== Homo sapiens H2BC3 – Histone H2B type 1-B ==

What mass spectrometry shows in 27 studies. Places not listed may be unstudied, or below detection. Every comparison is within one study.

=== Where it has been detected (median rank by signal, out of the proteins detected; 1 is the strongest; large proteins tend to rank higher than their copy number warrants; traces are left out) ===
* urinary bladder; no. 19 of 4600 (1 study)
* brainstem organoids; no. 54 of 3000 (1 study)
* C-33 A cells; no. 55 of 1400 (1 study)
* semen; no. 79 of 1800 (1 study)
* MCF7-TR cells; no. 120 of 3100 (1 study)
* SiHa cells; no. 100 of 1400 (1 study)
* VL-17A cells; no. 260 of 6100 (1 study)
* myotubes; no. 180 of 2500 (1 study)
* GAMG cells; no. 370 of 7400 (1 study)
* lymphoblastoid cells; no. 240 of 2700 (1 study)
* SK-MEL-28 cells; no. 300 of 3100 (1 study)
* BeWo b30 cells; no. 360 of 4000 (1 study)
* OKF6/TERT1 cells; no. 510 of 4100 (1 study)
* HepaRG cells; no. 680 of 2200 (1 study)
* HCC827 cells; no. 640 of 960 (1 study)
* luminal progenitor cells; no. 3100 of 5800 (1 study)
* LM2 cells; no. 4400 of 7100 (1 study)

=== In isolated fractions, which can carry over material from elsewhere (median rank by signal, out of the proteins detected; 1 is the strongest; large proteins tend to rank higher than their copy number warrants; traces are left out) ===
* Jurkat cells, extracellular vesicles; no. 14 of 1600 (1 study)
* HEK293 cells, chromatin; no. 67 of 4500 (1 study)
* H9 embryonic stem cells, acid extractome; no. 23 of 110 (1 study)
* neutrophils, neutrophil extracellular traps; no. 150 of 640 (1 study)
* HCT116 cells, membranes; no. 500 of 3100 (2 studies, 120 to 870)

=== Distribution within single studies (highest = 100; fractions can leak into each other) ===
* fractions of MDA-MB-231 cells: small extracellular vesicles 100, large extracellular vesicles 40, blebbisomes 10, motile vesicles 4

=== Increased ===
* formalin-fixed paraffin-embedded kidney explant tissue from humans | diabetic kidney disease vs non-diseased kidney | 1.6× (n=5)
* human SH-SY5Y neuroblastoma cells | retinoic acid in 3% FBS for 6 days vs undifferentiated | 7.3× (n=3)

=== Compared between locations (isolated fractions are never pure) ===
* Homo sapiens | immortalized HCMEC/D3 cells vs primary HBMVEC | 1.6× higher (n=3)
* extracellular vesicles from human MDA-MB-231 breast cancer cells | MoVes vs small EVs | 23× lower (n=3)

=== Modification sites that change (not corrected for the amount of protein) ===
* K21 acetylation (P33778): human HAP1 cells | MS-275 (3 µM, 24 h) vs untreated | 5.1× higher (n=3)
* K21 acetylation (P33778): human HAP1 cells | HDAC3 knockout with catalytically inactive HDAC3 vs wild type | 2.9× higher (n=3)